Title: Proteins co-purifying with FLAG-tagged E326K glucocerebrosidase from human HEK293 Flp-In T-REx cells [1-270 of 540]

The E326K variant of glucocerebrosidase (GBA1) does not cause Gaucher disease by itself but raises the risk of Parkinson's disease, and it lowers the enzyme's activity. Here, doxycycline-inducible V5-FLAG-tagged E326K GCase was expressed in human HEK293 Flp-In T-REx cells and pulled down with anti-FLAG resin, with empty-vector cells as the background control.

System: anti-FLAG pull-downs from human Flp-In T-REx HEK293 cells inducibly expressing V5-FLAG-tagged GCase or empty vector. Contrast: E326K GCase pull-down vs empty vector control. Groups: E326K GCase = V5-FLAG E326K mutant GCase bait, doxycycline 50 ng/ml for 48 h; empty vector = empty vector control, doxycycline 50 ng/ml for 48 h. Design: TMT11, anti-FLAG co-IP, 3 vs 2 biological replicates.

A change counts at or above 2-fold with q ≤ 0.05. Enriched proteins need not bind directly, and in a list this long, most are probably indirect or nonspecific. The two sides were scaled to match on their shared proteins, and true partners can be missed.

Of 2308 proteins tested, 540 were enriched.

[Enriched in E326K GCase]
NCSTN (Nicastrin)  71×, 3/3 agree
ALG1 (Chitobiosyldiphosphodolichol beta-mannosyltransferase)  42×, 3/3 agree
RCE1 (CAAX prenyl protease 2)  34×, 3/3 agree
DNAJC3 (DnaJ homolog subfamily C member 3)  34×, 3/3 agree
MANEAL (Glycoprotein endo-alpha-1,2-mannosidase-like protein)  31×, 3/3 agree
OS9 (Protein OS-9)  28×, 3/3 agree
DNAJA3 (DnaJ homolog subfamily A member 3, mitochondrial)  27×, 3/3 agree
MED14 (Mediator of RNA polymerase II transcription subunit 14)  25×, 3/3 agree
SLC1A5 (Neutral amino acid transporter B(0))  23×, 3/3 agree
TIMM23 (Mitochondrial import inner membrane translocase subunit Tim23)  22×, 3/3 agree
GK (Glycerol kinase)  22×, 3/3 agree
SLC7A5 (Large neutral amino acids transporter small subunit 1)  21×, 3/3 agree
DNAJC25 (DnaJ homolog subfamily C member 25)  19×, 3/3 agree
ABCB6 (ATP-binding cassette sub-family B member 6, mitochondrial)  18×, 3/3 agree
FDFT1 (Squalene synthase)  18×, 3/3 agree
CANX (Calnexin)  17×, 3/3 agree
MAD2L1 (Mitotic spindle assembly checkpoint protein MAD2A)  17×, 3/3 agree
FAM69B (Protein FAM69B)  17×, 3/3 agree
SLC1A3 (Excitatory amino acid transporter 1)  17×, 3/3 agree
SPTLC2 (Serine palmitoyltransferase 2)  16×, 3/3 agree
NDUFA10 (NADH dehydrogenase [ubiquinone] 1 alpha subcomplex subunit 10, mitochondrial)  16×, 3/3 agree
PLCH1 (1-phosphatidylinositol 4,5-bisphosphate phosphodiesterase eta-1)  16×, 3/3 agree
XPOT (Exportin-T)  16×, 3/3 agree
NEK6 (Serine/threonine-protein kinase Nek6)  15×, 3/3 agree
SLC25A30 (Kidney mitochondrial carrier protein 1)  15×, 3/3 agree
ARV1 (Protein ARV1)  14×, 3/3 agree
GBA1 (Lysosomal acid glucosylceramidase)  14×, 3/3 agree
MOXD1 (DBH-like monooxygenase protein 1)  14×, 3/3 agree
ENTPD6 (Ectonucleoside triphosphate diphosphohydrolase 6)  14×, 3/3 agree
KDELR1 (ER lumen protein-retaining receptor)  14×, 3/3 agree
SLC38A1 (Sodium-coupled neutral amino acid transporter 1)  13×, 3/3 agree
CLGN (Calmegin)  13×, 3/3 agree
TTC13 (Tetratricopeptide repeat protein 13)  13×, 3/3 agree
GLUD1 (Glutamate dehydrogenase 1, mitochondrial)  12×, 3/3 agree
TRMT44 (Probable tRNA (uracil-O(2)-)-methyltransferase)  12×, 3/3 agree
TMED10 (Transmembrane emp24 domain-containing protein 10)  12×, 3/3 agree
LAS1L (Ribosomal biogenesis protein LAS1L)  12×, 3/3 agree
MAIP1 (m-AAA protease-interacting protein 1, mitochondrial)  11×, 3/3 agree
TAP2 (Antigen peptide transporter 2)  11×, 3/3 agree
SSR1 (Translocon-associated protein subunit alpha)  11×, 3/3 agree
MLST8 (Target of rapamycin complex subunit LST8)  11×, 3/3 agree
DHCR24 (Delta(24)-sterol reductase)  11×, 3/3 agree
SFXN2 (Sideroflexin-2)  11×, 3/3 agree
UBIAD1 (UbiA prenyltransferase domain-containing protein 1)  11×, 3/3 agree
GTPBP3 (tRNA modification GTPase GTPBP3, mitochondrial)  10×, 3/3 agree
TMEM126B (Complex I assembly factor TMEM126B, mitochondrial)  10×, 3/3 agree
RHOBTB3 (Rho-related BTB domain-containing protein 3)  10×, 3/3 agree
SMPD4 (Sphingomyelin phosphodiesterase 4)  10×, 3/3 agree
LMTK2 (Serine/threonine-protein kinase LMTK2)  9.9×, 3/3 agree
LGMN (Legumain)  9.8×, 3/3 agree
YTHDF2 (YTH domain-containing family protein 2)  9.8×, 3/3 agree
TRAM1 (Translocating chain-associated membrane protein 1)  9.7×, 3/3 agree
RARS2 (Probable arginine--tRNA ligase, mitochondrial)  9.7×, 3/3 agree
PPT1 (Palmitoyl-protein thioesterase 1)  9.6×, 3/3 agree
TMX3 (Protein disulfide-isomerase TMX3)  9.5×, 3/3 agree
DNAJB12 (DnaJ (Hsp40) homolog, subfamily B, member 12, isoform CRA_c)  9.1×, 3/3 agree
SLC25A3 (Solute carrier family 25 member 3)  9×, 3/3 agree
NUP188 (Nucleoporin NUP188)  8.9×, 3/3 agree
MTO1 (5-taurinomethyluridine-[tRNA] synthase subunit MTO1, mitochondrial)  8.8×, 3/3 agree
MMP15 (Matrix metalloproteinase-15)  8.8×, 3/3 agree
NID2 (Nidogen-2)  8.7×, 3/3 agree
ZMYM3 (Zinc finger MYM-type protein 3)  8.7×, 3/3 agree
TM9SF1 (Transmembrane 9 superfamily member)  8.7×, 3/3 agree
DGKE (Diacylglycerol kinase)  8.7×, 3/3 agree
FAR1 (Fatty acyl-CoA reductase 1)  8.5×, 3/3 agree
PDIA4 (Protein disulfide-isomerase A4)  8.4×, 3/3 agree
FARSA (Phenylalanine--tRNA ligase alpha subunit)  8.3×, 3/3 agree
PHKB (Phosphorylase b kinase regulatory subunit beta)  8.3×, 3/3 agree
SIAE (Sialate O-acetylesterase)  8.2×, 3/3 agree
STOML1 (Stomatin-like protein 1)  8×, 3/3 agree
RPN2 (Dolichyl-diphosphooligosaccharide--protein glycosyltransferase subunit 2)  8×, 3/3 agree
UGGT1 (UDP-glucose:glycoprotein glucosyltransferase 1)  8×, 3/3 agree
TMEM263 (Transmembrane protein 263)  7.9×, 3/3 agree
NAGLU (Alpha-N-acetylglucosaminidase)  7.9×, 3/3 agree
DCP1B (mRNA-decapping enzyme 1B)  7.8×, 3/3 agree
SDF2 (Stromal cell-derived factor 2)  7.7×, 3/3 agree
PEX3 (Peroxisomal biogenesis factor 3)  7.6×, 3/3 agree
RINT1 (RAD50-interacting protein 1)  7.5×, 3/3 agree
DYNC2LI1 (Cytoplasmic dynein 2 light intermediate chain 1)  7.5×, 3/3 agree
SLC25A6 (ADP/ATP translocase 3)  7.4×, 3/3 agree
PTDSS2 (Phosphatidylserine synthase 2)  7.4×, 3/3 agree
SENP1 (Sentrin-specific protease 1)  7.4×, 3/3 agree
DNAJA2 (DnaJ homolog subfamily A member 2)  7.3×, 3/3 agree
CBX2 (Chromobox protein homolog 2)  7.3×, 3/3 agree
PIGG (GPI ethanolamine phosphate transferase 2)  7.2×, 3/3 agree
TECR (Very-long-chain enoyl-CoA reductase)  7.2×, 3/3 agree
PIGX (Phosphatidylinositol-glycan biosynthesis class X protein)  7.2×, 3/3 agree
SLC25A21 (Mitochondrial 2-oxodicarboxylate carrier)  7.2×, 3/3 agree
DIPK2A (Divergent protein kinase domain 2A)  7.1×, 3/3 agree
TANGO6 (Transport and Golgi organization protein 6 homolog)  7.1×, 3/3 agree
XIAP (E3 ubiquitin-protein ligase XIAP)  7×, 3/3 agree
TELO2 (Telomere length regulation protein TEL2 homolog)  7×, 3/3 agree
CHPF (Chondroitin sulfate synthase 2)  6.9×, 3/3 agree
PDK3 ([Pyruvate dehydrogenase (acetyl-transferring)] kinase isozyme 3, mitochondrial)  6.9×, 3/3 agree
FOXRED2 (FAD-dependent oxidoreductase domain-containing protein 2)  6.9×, 3/3 agree
AASS (Alpha-aminoadipic semialdehyde synthase, mitochondrial)  6.9×, 3/3 agree
NDUFA9 (NADH dehydrogenase [ubiquinone] 1 alpha subcomplex subunit 9, mitochondrial)  6.8×, 3/3 agree
UTP6 (U3 small nucleolar RNA-associated protein 6 homolog)  6.8×, 3/3 agree
IRAK1 (Interleukin-1 receptor-associated kinase 1)  6.7×, 3/3 agree
SYNJ2BP (Protein SYNJ2BP-COX16)  6.6×, 3/3 agree
PGAP4 (GPI-N-acetylgalactosamine transferase PGAP4)  6.5×, 3/3 agree
ADGRL2 (Adhesion G protein-coupled receptor L2)  6.5×, 3/3 agree
SGSM3 (Small G protein signaling modulator 3)  6.5×, 3/3 agree
VPS51 (Vacuolar protein sorting-associated protein 51 homolog)  6.5×, 3/3 agree
PIK3R1 (Phosphatidylinositol 3-kinase regulatory subunit alpha)  6.4×, 3/3 agree
DPM1 (Dolichol-phosphate mannosyltransferase subunit 1)  6.4×, 3/3 agree
DSE (Dermatan-sulfate epimerase)  6.4×, 3/3 agree
SLFN11 (Schlafen family member 11)  6.3×, 3/3 agree
EPHX4 (Epoxide hydrolase 4)  6.3×, 3/3 agree
BIRC6 (Dual E2 ubiquitin-conjugating enzyme/E3 ubiquitin-protein ligase BIRC6)  6.3×, 3/3 agree
IPO13 (Importin-13)  6.3×, 3/3 agree
PNPLA6 (Patatin-like phospholipase domain-containing protein 6)  6.2×, 3/3 agree
PELO (Protein pelota homolog)  6.2×, 3/3 agree
DOP1B (Protein DOP1B)  6.2×, 3/3 agree
TUBB6 (Tubulin beta-6 chain)  6.1×, 3/3 agree
RADX (RPA-related protein RADX)  6.1×, 3/3 agree
SLC25A4 (ADP/ATP translocase 1)  6.1×, 3/3 agree
SLC25A19 (Mitochondrial thiamine pyrophosphate carrier)  6×, 3/3 agree
APBB1 (Amyloid beta A4 precursor protein-binding family B member 1)  6×, 3/3 agree
ABHD17C (Alpha/beta hydrolase domain-containing protein 17C)  6×, 3/3 agree
BIRC2 (Baculoviral IAP repeat-containing protein 2)  6×, 3/3 agree
PIK3R3 (Phosphatidylinositol 3-kinase regulatory subunit gamma)  6×, 3/3 agree
NDUFS2 (NADH dehydrogenase [ubiquinone] iron-sulfur protein 2, mitochondrial)  5.9×, 3/3 agree
RPAP1 (RNA polymerase II-associated protein 1)  5.9×, 3/3 agree
FBN2 (Fibrillin-2)  5.9×, 3/3 agree
SLC25A33 (Solute carrier family 25 member 33)  5.8×, 3/3 agree
MTMR4 (Myotubularin-related protein 4)  5.8×, 3/3 agree
NT5C3A (Cytosolic 5'-nucleotidase 3A)  5.7×, 3/3 agree
SEC61A1 (Protein transport protein Sec61 subunit alpha isoform 1)  5.6×, 3/3 agree
SLC25A13 (Electrogenic aspartate/glutamate antiporter SLC25A13, mitochondrial)  5.6×, 3/3 agree
SLC35F6 (Solute carrier family 35 member F6)  5.6×, 3/3 agree
MTMR3 (Phosphatidylinositol-3,5-bisphosphate 3-phosphatase MTMR3)  5.6×, 3/3 agree
PTPMT1 (Phosphatidylglycerophosphatase and protein-tyrosine phosphatase 1)  5.6×, 3/3 agree
ERLEC1 (Endoplasmic reticulum lectin 1)  5.5×, 3/3 agree
DNAJB11 (DnaJ homolog subfamily B member 11)  5.5×, 3/3 agree
INF2 (Inverted formin-2)  5.5×, 3/3 agree
POLD3 (DNA polymerase delta subunit 3)  5.4×, 3/3 agree
PCID2 (PCI domain-containing protein 2)  5.4×, 3/3 agree
ADAM15 (Disintegrin and metalloproteinase domain-containing protein 15)  5.4×, 3/3 agree
SARM1 (NAD(+) hydrolase SARM1)  5.4×, 3/3 agree
STT3A (Dolichyl-diphosphooligosaccharide--protein glycosyltransferase subunit STT3A)  5.3×, 3/3 agree
FLOT1 (Flotillin-1)  5.3×, 3/3 agree
FADS2 (Acyl-CoA 6-desaturase)  5.3×, 3/3 agree
RHOT2 (Mitochondrial Rho GTPase 2)  5.3×, 3/3 agree
SLC25A22 (Mitochondrial glutamate carrier 1)  5.2×, 3/3 agree
AUP1 (Lipid droplet-regulating VLDL assembly factor AUP1)  5.2×, 3/3 agree
DSC2 (Desmocollin-2)  5.2×, 3/3 agree
SLC25A14 (Brain mitochondrial carrier protein 1)  5.2×, 3/3 agree
QTRT2 (Queuine tRNA-ribosyltransferase accessory subunit 2)  5.2×, 3/3 agree
SERAC1 (Protein SERAC1)  5.2×, 3/3 agree
TIMM21 (Mitochondrial import inner membrane translocase subunit Tim21)  5.2×, 3/3 agree
PPP6R1 (Serine/threonine-protein phosphatase 6 regulatory subunit 1)  5.2×, 3/3 agree
ITM2C (Integral membrane protein 2C)  5.1×, 3/3 agree
COCH (Cochlin)  5.1×, 3/3 agree
HEATR6 (HEAT repeat-containing protein 6)  5.1×, 3/3 agree
FANCI (Fanconi anemia group I protein)  5.1×, 3/3 agree
P4HA1 (Prolyl 4-hydroxylase subunit alpha-1)  5×, 3/3 agree
CDC7 (Cell division cycle 7-related protein kinase)  5×, 3/3 agree
DNAJC10 (DnaJ homolog subfamily C member 10)  5×, 3/3 agree
NTPCR (Cancer-related nucleoside-triphosphatase)  5×, 3/3 agree
ATP5F1C (ATP synthase F(1) complex subunit gamma, mitochondrial)  5×, 3/3 agree
FANCD2 (Fanconi anemia group D2 protein)  5×, 3/3 agree
RPS27A (Ubiquitin-ribosomal protein eS31 fusion protein)  5×, 3/3 agree
SLC16A1 (Monocarboxylate transporter 1)  5×, 3/3 agree
P4HB (Protein disulfide-isomerase)  4.9×, 3/3 agree
FAM20B (Glycosaminoglycan xylosylkinase)  4.9×, 3/3 agree
CDC45 (Cell division control protein 45 homolog)  4.9×, 3/3 agree
IPO9 (Importin-9)  4.9×, 3/3 agree
NDUFS7 (NADH dehydrogenase [ubiquinone] iron-sulfur protein 7, mitochondrial)  4.9×, 3/3 agree
ZNF655 (Zinc finger protein 655)  4.9×, 3/3 agree
OXA1L (Mitochondrial inner membrane protein OXA1L)  4.9×, 3/3 agree
ARHGEF40 (Rho guanine nucleotide exchange factor 40)  4.9×, 3/3 agree
SREBF2 (Sterol regulatory element-binding protein 2)  4.9×, 3/3 agree
ZMYM1 (Zinc finger MYM-type protein 1)  4.9×, 3/3 agree
SEC61A2 (Protein transport protein Sec61 subunit alpha isoform 2)  4.8×, 3/3 agree
SAMD11 (Sterile alpha motif domain-containing protein 11)  4.8×, 3/3 agree
GCDH (Glutaryl-CoA dehydrogenase, mitochondrial)  4.8×, 3/3 agree
CCDC47 (PAT complex subunit CCDC47)  4.8×, 3/3 agree
ATG2B (Autophagy-related protein 2 homolog B)  4.8×, 3/3 agree
ESYT2 (Extended synaptotagmin-2)  4.8×, 3/3 agree
GTPBP2 (GTP-binding protein 2)  4.8×, 3/3 agree
GAS6 (Growth arrest-specific protein 6)  4.7×, 3/3 agree
URB2 (Unhealthy ribosome biogenesis protein 2 homolog)  4.7×, 3/3 agree
RBFOX2 (RNA binding protein fox-1 homolog 2)  4.7×, 3/3 agree
TMEM161A (Transmembrane protein 161A)  4.7×, 3/3 agree
TMEM181 (Transmembrane protein 181)  4.7×, 3/3 agree
SAMHD1 (Deoxynucleoside triphosphate triphosphohydrolase SAMHD1)  4.7×, 3/3 agree
HSD17B12 (Very-long-chain 3-oxoacyl-CoA reductase)  4.7×, 3/3 agree
EME1 (Structure-specific endonuclease subunit EME1)  4.7×, 3/3 agree
RRBP1 (Ribosome-binding protein 1)  4.7×, 3/3 agree
DDB1 (DNA damage-binding protein 1)  4.7×, 3/3 agree
DYM (Dymeclin)  4.6×, 3/3 agree
IQGAP3 (Ras GTPase-activating-like protein IQGAP3)  4.6×, 3/3 agree
CDKAL1 (Threonylcarbamoyladenosine tRNA methylthiotransferase)  4.6×, 3/3 agree
TSC22D3 (TSC22 domain family protein 3)  4.5×, 3/3 agree
MSH6 (DNA mismatch repair protein Msh6)  4.5×, 3/3 agree
LMF2 (Lipase maturation factor 2)  4.5×, 3/3 agree
MAGT1 (Magnesium transporter protein 1)  4.5×, 3/3 agree
SLC3A2 (4F2 cell-surface antigen heavy chain)  4.5×, 3/3 agree
SEC63 (Translocation protein SEC63 homolog)  4.5×, 3/3 agree
SKIC2 (Superkiller complex protein 2)  4.5×, 3/3 agree
COQ8A (Atypical kinase COQ8A, mitochondrial)  4.5×, 3/3 agree
RNGTT (mRNA-capping enzyme)  4.5×, 3/3 agree
NUP133 (Nuclear pore complex protein Nup133)  4.4×, 3/3 agree
CNNM3 (Metal transporter CNNM3)  4.4×, 3/3 agree
RPL38 (Large ribosomal subunit protein eL38)  4.4×, 3/3 agree
TIMM44 (Mitochondrial import inner membrane translocase subunit TIM44)  4.4×, 3/3 agree
PHKA1 (Phosphorylase b kinase regulatory subunit alpha, skeletal muscle isoform)  4.4×, 3/3 agree
DNAJA1 (DnaJ homolog subfamily A member 1)  4.4×, 3/3 agree
CRTAC1 (Cartilage acidic protein 1)  4.4×, 3/3 agree
TMEM33 (Transmembrane protein 33)  4.4×, 3/3 agree
ZW10 (Centromere/kinetochore protein zw10 homolog)  4.4×, 3/3 agree
AIFM1 (Apoptosis-inducing factor 1, mitochondrial)  4.4×, 3/3 agree
NEU1 (Sialidase-1)  4.4×, 3/3 agree
CALR (Calreticulin)  4.3×, 3/3 agree
I3L4J1 (vesicle-fusing ATPase)  4.3×, 3/3 agree
RCN2 (Reticulocalbin-2)  4.3×, 3/3 agree
GUSB (Beta-glucuronidase)  4.3×, 3/3 agree
DCDC2 (Doublecortin domain-containing protein 2)  4.3×, 3/3 agree
TTC27 (Tetratricopeptide repeat protein 27)  4.3×, 3/3 agree
PEX1 (Peroxisomal ATPase PEX1)  4.2×, 3/3 agree
POMGNT1 (Protein O-linked-mannose beta-1,2-N-acetylglucosaminyltransferase 1)  4.2×, 3/3 agree
CLPTM1L (Cisplatin resistance related protein CRR9p, isoform CRA_c)  4.2×, 3/3 agree
TIMM50 (Mitochondrial import inner membrane translocase subunit TIM50)  4.2×, 3/3 agree
ATM (Serine-protein kinase ATM)  4.2×, 3/3 agree
GBF1 (Golgi-specific brefeldin A-resistance guanine nucleotide exchange factor 1)  4.2×, 3/3 agree
ZMYM2 (Zinc finger MYM-type protein 2)  4.2×, 3/3 agree
BSG (Basigin)  4.1×, 3/3 agree
LPCAT3 (Lysophospholipid acyltransferase 5)  4.1×, 3/3 agree
GOLGA5 (Golgin subfamily A member 5)  4.1×, 3/3 agree
CNP (2',3'-cyclic-nucleotide 3'-phosphodiesterase)  4.1×, 3/3 agree
PDK1 ([Pyruvate dehydrogenase (acetyl-transferring)] kinase isozyme 1, mitochondrial)  4.1×, 3/3 agree
ERCC2 (General transcription and DNA repair factor IIH helicase subunit XPD)  4.1×, 3/3 agree
TRAF2 (TNF receptor-associated factor 2)  4.1×, 3/3 agree
MCM3AP (Germinal-center associated nuclear protein)  4.1×, 3/3 agree
QPCTL (Glutaminyl-peptide cyclotransferase-like protein)  4.1×, 3/3 agree
DEPDC1B (DEP domain-containing protein 1B)  4.1×, 3/3 agree
PRKD2 (Serine/threonine-protein kinase D2)  4.1×, 3/3 agree
IRS4 (Insulin receptor substrate 4)  4.1×, 3/3 agree
ISYNA1 (Inositol-3-phosphate synthase 1)  4×, 3/3 agree
NHLRC2 (NHL repeat-containing protein 2)  4×, 3/3 agree
KLHL26 (Kelch-like protein 26)  4×, 3/3 agree
HEATR1 (HEAT repeat-containing protein 1)  4×, 3/3 agree
GCN1 (Stalled ribosome sensor GCN1)  4×, 3/3 agree
NCAPD3 (Condensin-2 complex subunit D3)  4×, 3/3 agree
DIP2A (Disco-interacting protein 2 homolog A)  4×, 3/3 agree
HACD3 (Very-long-chain (3R)-3-hydroxyacyl-CoA dehydratase 3)  3.9×, 3/3 agree
ATP2A2 (Sarcoplasmic/endoplasmic reticulum calcium ATPase 2)  3.9×, 3/3 agree
KDM1A (Lysine-specific histone demethylase 1A)  3.9×, 3/3 agree
FASTKD5 (FAST kinase domain-containing protein 5, mitochondrial)  3.9×, 3/3 agree

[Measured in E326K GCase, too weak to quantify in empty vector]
MICOS13 (MICOS complex subunit MIC13)  3/3 replicates
CIT (Citron Rho-interacting kinase)  3/3 replicates
ICMT (Protein-S-isoprenylcysteine O-methyltransferase)  3/3 replicates
NEK5 (Serine/threonine-protein kinase Nek5)  3/3 replicates
ANTXR1 (Anthrax toxin receptor 1)  3/3 replicates
SLC25A20 (Mitochondrial carnitine/acylcarnitine carrier protein)  3/3 replicates
RTEL1 (Regulator of telomere elongation helicase 1)  3/3 replicates
NME3 (Nucleoside diphosphate kinase 3)  3/3 replicates
LAMP2 (Lysosome-associated membrane glycoprotein 2)  3/3 replicates
RIOK3 (Serine/threonine-protein kinase RIO3)  3/3 replicates
RHBDD2 (Rhomboid domain-containing protein 2)  3/3 replicates
CEPT1 (Choline/ethanolaminephosphotransferase 1)  3/3 replicates
NPTX1 (Neuronal pentraxin-1)  3/3 replicates
SCD5 (Stearoyl-CoA desaturase 5)  3/3 replicates
GALNT7 (N-acetylgalactosaminyltransferase 7)  3/3 replicates
TRO (Trophinin)  3/3 replicates
EXTL3 (Exostosin-like 3)  3/3 replicates
KDM5C (Lysine-specific demethylase 5C)  3/3 replicates
ESRP2 (Epithelial splicing regulatory protein 2)  3/3 replicates
TTC3 (E3 ubiquitin-protein ligase TTC3)  3/3 replicates

ER chaperones and quality-control proteins (DNAJC3, OS-9, calnexin), glycosylation enzymes (ALG1, MANEAL, STT3A, PIGG) and mitochondrial proteins (TIMM23, DNAJA3, NDUFA10, SLC25A30, ABCB6) are prominent in the enriched set. Serine palmitoyltransferase subunit SPTLC2, which starts sphingolipid synthesis, is also among them. Because the control pull-downs carry little protein, enrichment over background is inflated for weakly binding proteins.